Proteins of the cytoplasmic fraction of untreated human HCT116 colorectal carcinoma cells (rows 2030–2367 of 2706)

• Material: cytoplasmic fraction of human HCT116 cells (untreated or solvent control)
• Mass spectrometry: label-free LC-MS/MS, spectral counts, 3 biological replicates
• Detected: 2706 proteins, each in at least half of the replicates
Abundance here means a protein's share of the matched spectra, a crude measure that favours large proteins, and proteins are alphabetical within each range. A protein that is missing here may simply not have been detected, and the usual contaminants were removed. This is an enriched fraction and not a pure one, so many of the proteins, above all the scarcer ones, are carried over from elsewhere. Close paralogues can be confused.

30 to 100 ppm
• Aladin (AAAS)  known location: nucleus and nuclear pore complex
• Angio-associated migratory cell protein (AAMP)  known location: cell membrane and cytoplasm
• sn-1-specific diacylglycerol lipase ABHD11 (ABHD11)  known location: mitochondrion
• Active breakpoint cluster region-related protein (ABR)  known location: cell projection and dendritic spine
• Actin-like protein 6A (ACTL6A)  known location: nucleus
• ADP-dependent glucokinase (ADPGK)  known location: secreted
• Aldehyde dehydrogenase family 16 member A1 (ALDH16A1)
• Anaphase-promoting complex subunit 7 (ANAPC7)  known location: cytoplasm and cytoskeleton
• Serine/threonine-protein phosphatase 6 regulatory ankyrin repeat subunit A (ANKRD28)  known location: nucleus and nucleoplasm
• Ankyrin repeat domain-containing protein 40 (ANKRD40)
• AP-2 complex subunit sigma (AP2S1)  known location: cell membrane and membrane
• Beta-arrestin-2 (ARRB2)  known location: cytoplasm and nucleus
• Activating signal cointegrator 1 complex subunit 2 (ASCC2)  known location: nucleus
• Histone chaperone ASF1B (ASF1B)  known location: nucleus and cytoplasm
• Probable bifunctional dTTP/UTP pyrophosphatase/methyltransferase protein (ASMTL)
• ATPase family AAA domain-containing protein 3B (ATAD3B)  known location: mitochondrion
• Arginyl-tRNA--protein transferase 1 (ATE1)  known location: nucleus and cytoplasm
• Autophagy-related protein 16-1 (ATG16L1)  known location: cytoplasm and preautophagosomal structure membrane
• Atlastin-2 (ATL2)  known location: endoplasmic reticulum
• Copper transport protein ATOX1 (ATOX1)
• Calcium-transporting ATPase type 2C member 1 (ATP2C1)  known location: Golgi
• V-type proton ATPase subunit d 1 (ATP6V0D1)  known location: membrane and lysosome
• V-type proton ATPase subunit E 1 (ATP6V1E1)  known location: apical cell membrane and cytoplasmic vesicle
• Ataxin-2 (ATXN2)  known location: cytoplasm
• Mitochondrial chaperone BCS1 (BCS1L)  known location: mitochondrion
• Lys-63-specific deubiquitinase BRCC36 (BRCC3)  known location: nucleus and cytoplasm
• TATA-binding protein-associated factor 172 (BTAF1)  known location: nucleus
• Bystin (BYSL)  known location: cytoplasm and nucleus
• Protein Njmu-R1 (C17orf75)  known location: Golgi and cytoplasmic vesicle
• UPF0488 protein C8orf33 (C8orf33)
• Splicing factor C9orf78 (C9orf78)  known location: nucleus and chromosome
• Caspase-7 (CASP7)  known location: cytoplasm and cytosol
• Coiled-coil and C2 domain-containing protein 1A (CC2D1A)  known location: cytoplasm and nucleus
• Cytidine deaminase (CDA)
• Cyclin-dependent kinase 11B (CDK11B)  known location: cytoplasm and nucleus
• Cyclin-dependent kinase 4 (CDK4)  known location: cytoplasm and nucleus
• Centrosomal protein of 170 kDa (CEP170)  known location: cytoplasm and cytoskeleton
• Charged multivesicular body protein 1a (CHMP1A)  known location: cytoplasm and endosome membrane
• Charged multivesicular body protein 7 (CHMP7)  known location: cytoplasm and nucleus
• Chromatin accessibility complex protein 1 (CHRAC1)  known location: nucleus
• Cyclin-dependent kinases regulatory subunit 1 (CKS1B)
• Mitochondrial disaggregase (CLPB)  known location: mitochondrion
• Lipid scramblase CLPTM1L (CLPTM1L)  known location: endoplasmic reticulum
• Citramalyl-CoA lyase, mitochondrial (CLYBL)  known location: mitochondrion
• Cytochrome c oxidase assembly factor 6 homolog (COA6)  known location: mitochondrion
• Cytochrome c oxidase assembly factor 7 (COA7)  known location: mitochondrion
• Conserved oligomeric Golgi complex subunit 3 (COG3)  known location: Golgi
• Coatomer subunit gamma-2 (COPG2)  known location: cytoplasm and cytosol
• COP9 signalosome complex subunit 7b (COPS7B)  known location: cytoplasm and nucleus
• Atypical kinase COQ8A, mitochondrial (COQ8A)  known location: mitochondrion
• Coronin-1B (CORO1B)  known location: cytoplasm and cytoskeleton
• Cytochrome c oxidase assembly protein COX20, mitochondrial (COX20)  known location: mitochondrion
• Cleavage and polyadenylation specificity factor subunit 3 (CPSF3)  known location: nucleus
• CTP synthase 2 (CTPS2)
• Cathepsin Z (CTSZ)  known location: lysosome
• Cytochrome b5 (CYB5A)  known location: endoplasmic reticulum and microsome membrane
• NADH-cytochrome b5 reductase 2 (CYB5R2)
• Cytoplasmic FMR1-interacting protein 2 (CYFIP2)  known location: cytoplasm and nucleus
• CXXC motif containing zinc binding protein (CZIB)
• DAZ-associated protein 1 (DAZAP1)  known location: cytoplasm and nucleus
• mRNA-decapping enzyme 1A (DCP1A)  known location: cytoplasm and p-body
• Dynactin subunit 3 (DCTN3)  known location: cytoplasm and cytoskeleton
• Protein DDI1 homolog 2 (DDI2)  known location: cytoplasm and cytosol
• Deoxyribose-phosphate aldolase (DERA)  known location: cytoplasm and cytoplasmic granule
• ATP-dependent RNA helicase DHX29 (DHX29)  known location: cytoplasm
• Putative pre-mRNA-splicing factor ATP-dependent RNA helicase DHX32 (DHX32)  known location: nucleus and mitochondrion
• Pre-mRNA-splicing factor ATP-dependent RNA helicase PRP16 (DHX38)  known location: nucleus
• Dimethyladenosine transferase (DIMT1)  known location: nucleus and nucleoplasm
• Disco-interacting protein 2 homolog B (DIP2B)  known location: cell projection and dendrite
• DnaJ homolog subfamily C member 11 (DNAJC11)  known location: mitochondrion
• DnaJ homolog subfamily C member 13 (DNAJC13)  known location: early endosome and early endosome membrane
• DnaJ homolog subfamily C member 3 (DNAJC3)  known location: endoplasmic reticulum
• Dynamin-binding protein (DNMBP)  known location: cytoplasm and Golgi
• Protein DPCD (DPCD)
• 2-(3-amino-3-carboxypropyl)histidine synthase subunit 1 (DPH1)  known location: nucleus and cytoplasm
• Protein dpy-30 homolog (DPY30)  known location: nucleus and Golgi
• Protein Dr1 (DR1)  known location: nucleus
• Endothelin-converting enzyme 1 (ECE1)  known location: cell membrane
• Enoyl-CoA delta isomerase 2 (ECI2)  known location: mitochondrion and peroxisome
• Egl nine homolog 1 (EGLN1)  known location: cytoplasm and nucleus
• Eukaryotic translation initiation factor 4E-binding protein 1 (EIF4EBP1)  known location: cytoplasm and nucleus
• ER membrane protein complex subunit 2 (EMC2)  known location: endoplasmic reticulum
• Alpha-endosulfine (ENSA)  known location: cytoplasm
• Protein 4.1 (EPB41)  known location: cytoplasm and cytoskeleton
• Epsin-1 (EPN1)  known location: cytoplasm and cell membrane
• Enhancer of rudimentary homolog (ERH)  known location: nucleus
• Exosome complex component RRP4 (EXOSC2)  known location: cytoplasm and nucleus
• Exosome complex component RRP45 (EXOSC9)  known location: cytoplasm and nucleus
• Tissue factor (F3)  known location: membrane and secreted
• Ubiquitin-like FUBI-ribosomal protein eS30 fusion protein (FAU)  known location: cytoplasm and nucleus
• Mitochondrial fission 1 protein (FIS1)  known location: mitochondrion and peroxisome
• Peptidyl-prolyl cis-trans isomerase FKBP2 (FKBP2)  known location: endoplasmic reticulum
• Forkhead box protein K1 (FOXK1)  known location: nucleus and cytoplasm
• Tissue alpha-L-fucosidase (FUCA1)  known location: lysosome
• Plasma alpha-L-fucosidase (FUCA2)  known location: secreted
• RNA-binding protein FXR2 (FXR2)  known location: cytoplasm and cytoplasmic ribonucleoprotein granule
• FYVE and coiled-coil domain-containing protein 1 (FYCO1)  known location: cytoplasmic vesicle and autophagosome
• Polypeptide N-acetylgalactosaminyltransferase 2 (GALNT2)  known location: Golgi and secreted
• Grancalcin (GCA)  known location: cytoplasm and cytoplasmic granule membrane
• Growth/differentiation factor 15 (GDF15)  known location: secreted
• FAD-linked sulfhydryl oxidase ALR (GFER)  known location: mitochondrion and cytoplasm
• DNA replication complex GINS protein PSF3 (GINS3)  known location: nucleus and chromosome
• DNA replication complex GINS protein SLD5 (GINS4)  known location: nucleus and chromosome
• Beta-galactosidase (GLB1)  known location: lysosome and cytoplasm
• Glomulin (GLMN)
• GMP reductase 2 (GMPR2)
• Guanine nucleotide-binding protein G(I)/G(S)/G(O) subunit gamma-12 (GNG12)  known location: cell membrane
• Dihydroxyacetone phosphate acyltransferase (GNPAT)  known location: peroxisome
• Glucosamine 6-phosphate N-acetyltransferase (GNPNAT1)  known location: Golgi and endosome membrane
• Golgin subfamily A member 2 (GOLGA2)  known location: Golgi and endoplasmic reticulum
• Golgin subfamily A member 5 (GOLGA5)  known location: Golgi
• Golgi phosphoprotein 3 (GOLPH3)  known location: Golgi and mitochondrion
• EKC/KEOPS complex subunit GON7 (GON7)  known location: nucleus
• Golgi-associated PDZ and coiled-coil motif-containing protein (GOPC)  known location: cytoplasm and Golgi
• Retinoic acid-induced protein 3 (GPRC5A)  known location: cell membrane and cytoplasmic vesicle membrane
• GTP-binding protein 1 (GTPBP1)  known location: cytoplasm
• GTP-binding protein 4 (GTPBP4)  known location: nucleus and nucleolus
• Gametocyte-specific factor 1 (GTSF1)  known location: cytoplasm
• Histidine--tRNA ligase, mitochondrial (HARS2)  known location: mitochondrion
• Holocytochrome c-type synthase (HCCS)  known location: mitochondrion and membrane
• Histone deacetylase 2 (HDAC2)  known location: nucleus and cytoplasm
• Guanosine-3',5'-bis(diphosphate) 3'-pyrophosphohydrolase MESH1 (HDDC3)
• Hepatocyte growth factor-regulated tyrosine kinase substrate (HGS)  known location: cytoplasm and early endosome membrane
• Helicase-like transcription factor (HLTF)  known location: cytoplasm and nucleus
• Heterogeneous nuclear ribonucleoprotein H3 (HNRNPH3)  known location: nucleus
• Estradiol 17-beta-dehydrogenase 11 (HSD17B11)  known location: endoplasmic reticulum and lipid droplet
• Inactive hydroxysteroid dehydrogenase-like protein 1 (HSDL1)  known location: mitochondrion
• DNA-binding protein inhibitor ID-1 (ID1)  known location: cytoplasm and nucleus
• NF-kappa-B essential modulator (IKBKG)  known location: cytoplasm and nucleus
• E3 ubiquitin-protein ligase KCMF1 (KCMF1)  known location: cytoplasm and late endosome
• Kinesin-like protein KIF11 (KIF11)  known location: cytoplasm and cytoskeleton
• GTPase KRas (KRAS)  known location: cell membrane and endomembrane system
• Glutathione S-transferase LANCL1 (LANCL1)  known location: cytoplasm and cell membrane
• Delta(14)-sterol reductase LBR (LBR)  known location: nucleus and endoplasmic reticulum
• Phospholysine phosphohistidine inorganic pyrophosphate phosphatase (LHPP)  known location: cytoplasm and nucleus
• LLGL scribble cell polarity complex component 2 (LLGL2)  known location: cytoplasm
• Leucyl-cystinyl aminopeptidase (LNPEP)  known location: cell membrane and secreted
• Leucine-rich repeat-containing protein 1 (LRRC1)  known location: cytoplasm and membrane
• Protein LSM14 homolog A (LSM14A)  known location: cytoplasm and p-body
• U6 snRNA-associated Sm-like protein LSm7 (LSM7)  known location: nucleus
• U6 snRNA-associated Sm-like protein LSm8 (LSM8)  known location: nucleus
• Lanosterol synthase (LSS)  known location: endoplasmic reticulum
• Protein LTV1 homolog (LTV1)  known location: cytoplasm
• Luc7-like protein 3 (LUC7L3)  known location: nucleus
• Cell growth-regulating nucleolar protein (LYAR)  known location: nucleus and nucleolus
• Microtubule-actin cross-linking factor 1, isoforms 1/2/3/4/5 (MACF1)  known location: cytoplasm and cytoskeleton
• m-AAA protease-interacting protein 1, mitochondrial (MAIP1)  known location: mitochondrion
• Amine oxidase [flavin-containing] B (MAOB)  known location: mitochondrion
• Mitogen-activated protein kinase kinase kinase kinase 4 (MAP4K4)  known location: cytoplasm
• Mitogen-activated protein kinase 8 (MAPK8)  known location: cytoplasm and nucleus
• Muscleblind-like protein 2 (MBNL2)  known location: nucleus and cytoplasm
• Malonyl-CoA-acyl carrier protein transacylase, mitochondrial (MCAT)  known location: mitochondrion
• Methylcrotonoyl-CoA carboxylase beta chain, mitochondrial (MCCC2)  known location: mitochondrion
• Hepatocyte growth factor receptor (MET)  known location: membrane and secreted
• tRNA (guanine-N(7)-)-methyltransferase (METTL1)  known location: nucleus
• 12S rRNA N(4)-cytidine methyltransferase METTL15 (METTL15)  known location: mitochondrion
• N(6)-adenosine-methyltransferase catalytic subunit METTL3 (METTL3)  known location: nucleus and cytoplasm
• Mitochondrial fission factor (MFF)  known location: mitochondrion and peroxisome
• Microsomal glutathione S-transferase 1 (MGST1)  known location: endoplasmic reticulum and mitochondrion
• Glutathione S-transferase 3, mitochondrial (MGST3)  known location: mitochondrion
• Multiple inositol polyphosphate phosphatase 1 (MINPP1)  known location: endoplasmic reticulum and secreted
• Mitochondrial intermediate peptidase (MIPEP)  known location: mitochondrion
• Methylmalonyl-CoA mutase, mitochondrial (MMUT)  known location: mitochondrion and cytoplasm
• MOB-like protein phocein (MOB4)  known location: cytoplasm and perinuclear region
• Large ribosomal subunit protein uL18m (MRPL18)  known location: mitochondrion
• Large ribosomal subunit protein uL22m (MRPL22)  known location: mitochondrion
• Large ribosomal subunit protein mL41 (MRPL41)  known location: mitochondrion
• Large ribosomal subunit protein mL54 (MRPL54)  known location: mitochondrion
• Large ribosomal subunit protein mL62 (MRPL58)  known location: mitochondrion
• Small ribosomal subunit protein uS10m (MRPS10)  known location: mitochondrion
• Large ribosomal subunit protein mL66 (MRPS18A)  known location: mitochondrion
• Small ribosomal subunit protein bS21m (MRPS21)  known location: mitochondrion
• Small ribosomal subunit protein mS25 (MRPS25)  known location: mitochondrion
• Small ribosomal subunit protein mS26 (MRPS26)  known location: mitochondrion
• Large ribosomal subunit protein mL65 (MRPS30)  known location: mitochondrion
• DNA mismatch repair protein Msh2 (MSH2)  known location: nucleus and chromosome
• DNA mismatch repair protein Msh6 (MSH6)  known location: nucleus and chromosome
• Serine/threonine-protein kinase mTOR (MTOR)  known location: lysosome and endoplasmic reticulum
• Poly(A) RNA polymerase, mitochondrial (MTPAP)  known location: cytoplasm and mitochondrion
• Myeloid-associated differentiation marker (MYADM)  known location: membrane
• Myeloid-derived growth factor (MYDGF)  known location: secreted and endoplasmic reticulum
• Unconventional myosin-XVIIIa (MYO18A)  known location: Golgi and cytoplasm
• Unconventional myosin-IXb (MYO9B)  known location: cytoplasm and cell cortex
• Nucleus accumbens-associated protein 1 (NACC1)  known location: nucleus and cytoplasm
• Gamma-soluble NSF attachment protein (NAPG)  known location: membrane and Golgi
• Nicotinate phosphoribosyltransferase (NAPRT)  known location: cytoplasm and cytosol
• Asparaginyl-tRNA synthetase (NARS2)  known location: mitochondrion
• NBAS subunit of NRZ tethering complex (NBAS)  known location: cytoplasm and endoplasmic reticulum
• Neurochondrin (NCDN)  known location: cytoplasm and cytosol
• NADH dehydrogenase [ubiquinone] 1 alpha subcomplex subunit 2 (NDUFA2)  known location: mitochondrion
• NADH dehydrogenase [ubiquinone] 1 alpha subcomplex subunit 3 (NDUFA3)  known location: mitochondrion
• NADH dehydrogenase [ubiquinone] 1 beta subcomplex subunit 8, mitochondrial (NDUFB8)  known location: mitochondrion
• Negative elongation factor B (NELFB)  known location: nucleus
• Negative elongation factor E (NELFE)  known location: nucleus and chromosome
• Neudesin (NENF)  known location: secreted and extracellular space
• Cysteine desulfurase (NFS1)  known location: mitochondrion and cytoplasm
• NF-X1-type zinc finger protein NFXL1 (NFXL1)  known location: membrane
• Protein Niban 1 (NIBAN1)  known location: cytoplasm and membrane
• NmrA-like family domain-containing protein 1 (NMRAL1)  known location: cytoplasm and perinuclear region
• Nitric oxide-associated protein 1 (NOA1)  known location: mitochondrion
• Nuclear receptor 2C2-associated protein (NR2C2AP)  known location: nucleus
• GTPase NRas (NRAS)  known location: cell membrane and Golgi
• Cancer-related nucleoside-triphosphatase (NTPCR)
• Cytosolic Fe-S cluster assembly factor NUBP1 (NUBP1)  known location: cytoplasm and nucleus
• Nuclear ubiquitous casein and cyclin-dependent kinase substrate 1 (NUCKS1)  known location: nucleus and chromosome
• Acyl-coenzyme A diphosphatase NUDT19 (NUDT19)  known location: peroxisome
• OCIA domain-containing protein 2 (OCIAD2)  known location: endosome and mitochondrion
• 5-oxoprolinase (OPLAH)  known location: cytoplasm and cytosol
• Oxysterol-binding protein-related protein 8 (OSBPL8)  known location: endoplasmic reticulum and nucleus
• OTU domain-containing protein 4 (OTUD4)  known location: cytoplasm and nucleus
• Prolyl 3-hydroxylase 1 (P3H1)  known location: endoplasmic reticulum and secreted
• Prolyl 4-hydroxylase subunit alpha-2 (P4HA2)  known location: endoplasmic reticulum
• Protein kinase C and casein kinase substrate in neurons protein 2 (PACSIN2)  known location: cytoplasm and cytoskeleton
• Pantothenate kinase 2, mitochondrial (PANK2)  known location: mitochondrion and nucleus
• Bifunctional 3'-phosphoadenosine 5'-phosphosulfate synthase 2 (PAPSS2)
• Programmed cell death protein 10 (PDCD10)  known location: cytoplasm and Golgi
• Programmed cell death protein 2-like (PDCD2L)
• Programmed cell death protein 4 (PDCD4)  known location: nucleus and cytoplasm
• Protein pelota homolog (PELO)  known location: cytoplasm
• Prefoldin subunit 4 (PFDN4)  known location: nucleus and cytoplasm
• Serine/threonine-protein phosphatase PGAM5, mitochondrial (PGAM5)  known location: mitochondrion
• Phosphorylated adapter RNA export protein (PHAX)  known location: nucleus and nucleoplasm
• Pleckstrin homology-like domain family A member 2 (PHLDA2)  known location: cytoplasm and membrane
• Phosphatidylinositol 4-kinase type 2-alpha (PI4K2A)  known location: Golgi and membrane raft
• Phosphoinositide 3-kinase regulatory subunit 4 (PIK3R4)  known location: late endosome and cytoplasmic vesicle
• Peptidyl-prolyl cis-trans isomerase NIMA-interacting 4 (PIN4)  known location: nucleus and nucleolus
• Serine/threonine-protein kinase N2 (PKN2)  known location: cytoplasm and nucleus
• Phospholipase A-2-activating protein (PLAA)  known location: nucleus and cytoplasm
• Procollagen-lysine,2-oxoglutarate 5-dioxygenase 2 (PLOD2)  known location: rough endoplasmic reticulum membrane
• Phospholipid scramblase 1 (PLSCR1)  known location: cell membrane and nucleus
• Podocalyxin (PODXL)  known location: apical cell membrane and cell projection
• DNA polymerase alpha catalytic subunit (POLA1)  known location: nucleus and cytoplasm
• DNA polymerase epsilon subunit 3 (POLE3)  known location: nucleus
• DNA-directed RNA polymerase II subunit RPB1 (POLR2A)  known location: nucleus and cytoplasm
• DNA-directed RNA polymerases I, II, and III subunit RPABC3 (POLR2H)  known location: nucleus and nucleolus
• DNA-directed RNA polymerase, mitochondrial (POLRMT)  known location: mitochondrion
• Phosphopantothenate--cysteine ligase (PPCS)
• Peptidyl-prolyl cis-trans isomerase C (PPIC)  known location: cytoplasm
• Peptidyl-prolyl cis-trans isomerase-like 4 (PPIL4)  known location: nucleus
• Protein phosphatase 1 regulatory subunit 12A (PPP1R12A)  known location: cytoplasm and cytoskeleton
• Phostensin (PPP1R18)  known location: cytoplasm and cytoskeleton
• Protein phosphatase inhibitor 2 (PPP1R2)
• Guanine nucleotide-exchange factor SEC12 (PREB)  known location: endoplasmic reticulum and nucleus
• Phosphatidylinositol 3,4,5-trisphosphate-dependent Rac exchanger 2 protein (PREX2)
• Pre-mRNA-processing-splicing factor 8 (PRPF8)  known location: nucleus
• Ribose-phosphate pyrophosphokinase 1 (PRPS1)
• Proteasome activator complex subunit 4 (PSME4)  known location: cytoplasm and cytosol
• Proteasome assembly chaperone 2 (PSMG2)  known location: nucleus
• Proteasome assembly chaperone 3 (PSMG3)
• Paraspeckle component 1 (PSPC1)  known location: nucleus and nucleolus
• Tyrosine-protein phosphatase non-receptor type 2 (PTPN2)  known location: endoplasmic reticulum and nucleus
• Pseudouridine-5'-phosphatase (PUDP)
• Queuine tRNA-ribosyltransferase catalytic subunit 1 (QTRT1)  known location: cytoplasm and mitochondrion
• Rab11 family-interacting protein 1 (RAB11FIP1)  known location: recycling endosome and cytoplasmic vesicle
• Retinol dehydrogenase 13 (RDH13)  known location: mitochondrion
• Receptor expression-enhancing protein 5 (REEP5)  known location: endoplasmic reticulum and sarcoplasmic reticulum membrane
• E3 ubiquitin-protein ligase RNF114 (RNF114)  known location: cytoplasm and nucleus
• E3 ubiquitin-protein ligase RNF126 (RNF126)  known location: cytoplasm and nucleus
• E3 ubiquitin-protein ligase BRE1B (RNF40)  known location: nucleus
• Large ribosomal subunit protein eL33 (RPL35A)  known location: cytoplasm
• Regulatory-associated protein of mTOR (RPTOR)  known location: lysosome and cytoplasm
• Ras-related protein R-Ras2 (RRAS2)  known location: cell membrane and Golgi
• Replication termination factor 2 (RTF2)  known location: chromosome
• Rhotekin (RTKN)
• RUN and FYVE domain-containing protein 1 (RUFY1)  known location: early endosome membrane
• Protein SAAL1 (SAAL1)  known location: nucleus
• SAP domain-containing ribonucleoprotein (SARNP)  known location: nucleus
• Secretory carrier-associated membrane protein 1 (SCAMP1)  known location: Golgi and recycling endosome membrane
• Actin-histidine N-methyltransferase (SETD3)  known location: cytoplasm and nucleus
• Histone-lysine N-methyltransferase SETD7 (SETD7)  known location: nucleus and chromosome
• Splicing factor 3A subunit 3 (SF3A3)  known location: nucleus
• Splicing factor 3B subunit 5 (SF3B5)  known location: nucleus
• Splicing factor 3B subunit 6 (SF3B6)  known location: nucleus
• Endophilin-B1 (SH3GLB1)  known location: cytoplasm and Golgi
• Spindle and kinetochore-associated protein 3 (SKA3)  known location: cytoplasm and cytoskeleton
• Solute carrier family 12 member 2 (SLC12A2)  known location: basolateral cell membrane
• Long-chain fatty acid transport protein 4 (SLC27A4)  known location: endoplasmic reticulum
• Sodium bicarbonate cotransporter 3 (SLC4A7)  known location: basolateral cell membrane and apical cell membrane
• SAFB-like transcription modulator (SLTM)  known location: nucleus
• Nonsense-mediated mRNA decay factor SMG9 (SMG9)
• SNARE-associated protein Snapin (SNAPIN)  known location: membrane and cytoplasm
• Small nuclear ribonucleoprotein E (SNRPE)  known location: cytoplasm and cytosol
• Putative small nuclear ribonucleoprotein G-like protein 15 (SNRPGP15)  known location: nucleus
• SNW domain-containing protein 1 (SNW1)  known location: nucleus
• Kunitz-type protease inhibitor 1 (SPINT1)  known location: secreted and cytoplasm
• SPRY domain-containing protein 7 (SPRYD7)
• Sequestosome-1 (SQSTM1)  known location: cytoplasmic vesicle and autophagosome
• Steroid receptor RNA activator 1 (SRA1)  known location: nucleus and cytoplasm
• Signal recognition particle 9 kDa protein (SRP9)  known location: cytoplasm
• Serine racemase (SRR)
• Serine/arginine-rich splicing factor 11 (SRSF11)  known location: nucleus
• Microtubule nucleation factor SSNA1 (SSNA1)  known location: nucleus and cytoplasm
• Signal transducing adapter molecule 2 (STAM2)  known location: cytoplasm and early endosome membrane
• Syntaxin-10 (STX10)  known location: Golgi
• Syntaxin-12 (STX12)  known location: endosome membrane and Golgi
• Syntaxin-binding protein 3 (STXBP3)  known location: cytoplasm and cytosol
• Sulfotransferase 1A1 (SULT1A1)  known location: cytoplasm
• Small ubiquitin-related modifier 1 (SUMO1)  known location: nucleus and cytoplasm
• Transcription elongation factor SPT5 (SUPT5H)  known location: nucleus
• Synaptophysin-like protein 1 (SYPL1)  known location: cytoplasmic vesicle membrane and melanosome
• SUZ RNA-binding domain-containing (SZRD1)
• Deoxyribonuclease TATDN1 (TATDN1)  known location: nucleus
• TBC1 domain family member 5 (TBC1D5)  known location: endosome membrane and cytoplasmic vesicle
• TBC1 domain family member 9B (TBC1D9B)  known location: membrane
• THO complex subunit 3 (THOC3)  known location: nucleus
• Mitochondrial import inner membrane translocase subunit Tim23B (TIMM23B)  known location: mitochondrion
• Complex I assembly factor TIMMDC1, mitochondrial (TIMMDC1)  known location: mitochondrion
• Transducin-like enhancer protein 3 (TLE3)  known location: nucleus
• Transmembrane 9 superfamily member 3 (TM9SF3)  known location: membrane
• Transmembrane emp24 domain-containing protein 5 (TMED5)  known location: endoplasmic reticulum and Golgi
• Putative divalent cation/proton antiporter TMEM165 (TMEM165)  known location: Golgi
• Transmembrane protein 70, mitochondrial (TMEM70)  known location: mitochondrion
• Protein disulfide-isomerase TMX3 (TMX3)  known location: endoplasmic reticulum
• Tumor necrosis factor receptor superfamily member 10A (TNFRSF10A)  known location: cell membrane and membrane raft
• TRAF2 and NCK-interacting protein kinase (TNIK)  known location: nucleus and cytoplasm
• 182 kDa tankyrase-1-binding protein (TNKS1BP1)  known location: nucleus and cytoplasm
• Toll-interacting protein (TOLLIP)  known location: cytoplasm and endosome
• Thiopurine S-methyltransferase (TPMT)  known location: cytoplasm
• Translocating chain-associated membrane protein 1 (TRAM1)  known location: endoplasmic reticulum
• TSC22 domain family protein 1 (TSC22D1)  known location: cytoplasm and nucleus
• Tetratricopeptide repeat protein 19, mitochondrial (TTC19)  known location: mitochondrion
• Thioredoxin domain-containing protein 9 (TXNDC9)  known location: cytoplasm and nucleus
• Ubiquilin-2 (UBQLN2)  known location: cytoplasm and nucleus
• UBX domain-containing protein 4 (UBXN4)  known location: endoplasmic reticulum and nucleus
• Ubiquitin-fold modifier 1 (UFM1)  known location: nucleus and cytoplasm
• Protein unc-93 homolog B1 (UNC93B1)  known location: endoplasmic reticulum and endosome
• Ubiquinol-cytochrome c reductase complex assembly factor 1 (UQCC1)  known location: mitochondrion and cytoplasmic vesicle
• Ubiquitin carboxyl-terminal hydrolase 8 (USP8)  known location: cytoplasm and nucleus
• Vesicle-associated membrane protein 3 (VAMP3)  known location: early endosome membrane and recycling endosome membrane
• Vesicle-associated membrane protein 7 (VAMP7)  known location: cytoplasmic vesicle and secretory vesicle membrane
• Guanine nucleotide exchange factor VAV2 (VAV2)
• Vacuolar protein sorting-associated protein 45 (VPS45)  known location: Golgi and endosome membrane
• von Willebrand factor A domain-containing protein 8 (VWA8)  known location: mitochondrion and peroxisome
• WASH complex subunit 2A (WASHC2A)  known location: early endosome membrane and cell membrane
• Synaptobrevin homolog YKT6 (YKT6)  known location: cytoplasm and cytosol
• Transcriptional repressor protein YY1 (YY1)  known location: nucleus
• Zinc finger CCCH-type antiviral protein 1-like (ZC3HAV1L)
• Zinc finger Ran-binding domain-containing protein 2 (ZRANB2)  known location: nucleus